# Acsl4 Long-chain-fatty-acid--CoA ligase 4 in Rattus norvegicus

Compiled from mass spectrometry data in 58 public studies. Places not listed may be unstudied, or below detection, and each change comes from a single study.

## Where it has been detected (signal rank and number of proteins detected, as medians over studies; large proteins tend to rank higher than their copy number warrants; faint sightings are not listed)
INS-1E cells [no. 670 of 6300 (2 studies, 300 to 1000)]
frontal cortex [no. 750 of 6700 (1 study)]
cultured neuronal cells [no. 770 of 6300 (1 study)]
C6 cells [no. 530 of 1300 (1 study)]
prostate [no. 970 of 3900 (1 study)]
cortical neurons [no. 930 of 3300 (2 studies, 660 to 1200)]
R28 cells [no. 1200 of 4200 (1 study)]
INS-1 832/13 cells [no. 1100 of 3200 (1 study)]
liver [no. 1200 of 3400 (11 studies, middle half 1100 to 1300)]
astrocytes [no. 1200 of 3700 (1 study)]
heart primordium [no. 1800 of 7200 (1 study)]
primitive heart tube [no. 1900 of 7100 (1 study)]
NR8383 cells [no. 1900 of 6000 (1 study)]
blood [no. 960 of 1400 (1 study)]
lateral septum [no. 1600 of 3800 (1 study)]
bone marrow mesenchymal stromal cells [no. 2300 of 7300 (1 study)]
spinal cord [no. 2100 of 5700 (4 studies, 540 to 2800)]
lung [no. 2100 of 5100 (3 studies, 1800 to 4000)]
urine [no. 1300 of 1900 (1 study)]
INS-1 cells [no. 2200 of 5000 (1 study)]
cardiac fibroblasts [no. 1700 of 2800 (1 study)]
kidney [no. 2500 of 6200 (4 studies, 1900 to 4300)]
hippocampus [no. 2600 of 5600 (5 studies, 2000 to 4300)]
brain [no. 2000 of 3300 (4 studies, 1100 to 2300)]
neurointermediate lobe of pituitary [no. 3100 of 7400 (2 studies, 2600 to 3600)]
medial prefrontal cortex [no. 2500 of 4500 (1 study)]
cardiomyocytes [no. 2700 of 4800 (2 studies, 2500 to 2800)]
atrial cardiomyocytes [no. 2600 of 4400 (1 study)]
kidney tubules [no. 3200 of 5900 (1 study)]
medial amygdala [no. 2800 of 4500 (1 study)]
submandibular gland [no. 3100 of 4700 (1 study)]
glomerulus [no. 4100 of 6200 (1 study)]

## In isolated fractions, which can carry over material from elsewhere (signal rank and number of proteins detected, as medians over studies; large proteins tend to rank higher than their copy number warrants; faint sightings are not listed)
INS-1E cells, membranes [no. 100 of 9300 (1 study)]
cultured neurons, membranes [no. 210 of 2300 (1 study)]
frontal cortex, synaptosomes [no. 520 of 6700 (1 study)]
L6 myoblasts, membranes [no. 590 of 6200 (1 study)]
INS-1E cells, nucleus [no. 970 of 9300 (1 study)]
liver, microsomes [no. 770 of 5400 (1 study)]

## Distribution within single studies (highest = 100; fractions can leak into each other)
lung 100, kidney 66, testis 34
angiotumoroids 100, microvascular fragment spheroids 65, tumor cell spheroids 19
fractions of INS-1E cells: membranes 100, whole 38, nucleus 16, cytoplasm 2

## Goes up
angiotumoroid (tumor cells plus microvascular fragments) vs tumor cell spheroid, in angiotumoroids of primary rat breast tumor cells co-cultured with adipose-derived microvascular fragments in low-attachment culture vs spheroids of primary rat breast tumor cells grown in low-attachment culture: 4.5× (n=4)
bile acid diet (1% w/w, 10 days) vs control diet, in colonic epithelial cells isolated from male Wistar Munich rats: 1.3× (n=5)
morphine (10 mg/kg daily, 10 days) vs saline control, in liver microsomal fraction of adult male Wistar rats: 1.7× (n=3)
iE-DAP (24 h) vs untreated, in rat alveolar macrophage NR8383 cells: 1.6× (n=4)
ATG5 knockout vs wild type, in rat PC12 cells (total cell lysate): 2.6× (n=3)

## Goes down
3 days of differentiation vs undifferentiated myoblasts, in membrane-enriched fraction of rat L6 myoblast cell line differentiated into myotubes: 1.6× (n=3)
7-day myotubes vs undifferentiated myoblasts, in membrane-enriched fraction of rat L6 myoblast cell line differentiated into myotubes: 1.3× (n=3)
Fbxw7 siRNA knockdown vs non-targeting control siRNA, in rat primary oligodendrocyte precursor cells differentiated into oligodendrocytes in culture for 72 h after siRNA electroporation: 1.3× (n=5)

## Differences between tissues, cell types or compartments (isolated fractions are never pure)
cardiac fibroblasts vs cardiomyocytes, in Rattus norvegicus: 1.6× higher (n=3)
cytoplasm vs total lysate, in Rattus norvegicus INS-1E cells: 22× lower (n=3)
membrane fraction vs total lysate, in Rattus norvegicus INS-1E cells: 2.1× higher (n=3)
nucleus vs total lysate, in Rattus norvegicus INS-1E cells: 2.6× lower (n=3)
liver vs brain, in Rattus norvegicus: 2.2× higher (n=8, technical repeats)
skeletal muscle vs heart, in Rattus norvegicus: 3× higher (n=8, technical repeats)
testis vs liver, both fresh frozen, in Rattus norvegicus: 18× lower (n=4)